# Arabidopsis thaliana CHUP1 Protein CHUP1, chloroplastic

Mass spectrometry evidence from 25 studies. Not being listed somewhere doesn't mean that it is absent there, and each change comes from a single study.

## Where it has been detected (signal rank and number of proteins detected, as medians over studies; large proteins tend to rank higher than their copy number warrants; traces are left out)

  leaf epidermis (Arabidopsis thaliana with Fusarium graminearum)  #1500 of 3600 (1 study)
  seedling  #1900 of 5400 (7 studies, 850 to 3100)
  leaf  #1500 of 3200 (5 studies, 930 to 1800)
  shoot  #2000 of 5200 (2 studies, 1300 to 2600)
  whole plant  #1900 of 4600 (3 studies, 1600 to 2400)
  leaf epidermis  #2200 of 3700 (1 study)

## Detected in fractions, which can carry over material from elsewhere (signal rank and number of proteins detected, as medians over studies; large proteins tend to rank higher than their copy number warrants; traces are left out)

  leaf, membranes  #390 of 1500 (1 study)
  leaf, cell wall  #630 of 2300 (1 study)
  chloroplasts  #880 of 3700 (1 study)

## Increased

  72 h white light vs 0 h (etiolated) — whole seedlings of Arabidopsis thaliana Col-0 grown 3 days in the dark — 2.4-fold (n=3)
  96 h white light vs 0 h (etiolated) — whole seedlings of Arabidopsis thaliana Col-0 grown 3 days in the dark — 2.5-fold (n=3)

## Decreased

  gun1-101 clpc1 double mutant (20 days) vs wild type (11 days) — seedlings of Arabidopsis thaliana Col-0 — 1.8-fold (n=3)
  150 mM NaCl for 2 days vs untreated, in Col-0 — seedlings of Arabidopsis thaliana Col-0 — 2-fold (n=3)

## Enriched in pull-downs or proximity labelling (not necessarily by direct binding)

  SWP73B-YFP pull-down vs YFP-only control — anti-GFP pull-downs from three-week-old Arabidopsis thaliana plants — 2.4-fold (n=6)
  PININ-TurboID vs TurboID-YFP control — streptavidin pull-downs from 10-day-old Arabidopsis thaliana seedlings — 3.1-fold (n=3)
  TurboID-YFP-LTI6b pull-down vs untagged rhm1-1 background — streptavidin pull-downs from biotin-treated rhm1-1 mutant seedlings expressing TurboID-YFP-LTI6b vs streptavidin pull-downs from biotin-treated rhm1-1 mutant seedlings without TurboID construct — quantified only in LTI6b in rhm1-1 (n=3)
  RSB-TurboID pull-down vs YFP-TurboID control — streptavidin pull-downs from biotin-treated Arabidopsis thaliana seedlings expressing TurboID fusions — 2-fold (n=3)

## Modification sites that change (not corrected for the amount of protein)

  K159 ubiquitination (K-ε-GG) (Q9LI74): dexamethasone (10 µM, 6 h, VND7 induction) vs mock, in VND7-VP16-GR line — 10-day-old Arabidopsis thaliana seedlings — 2.8-fold lower (n=4)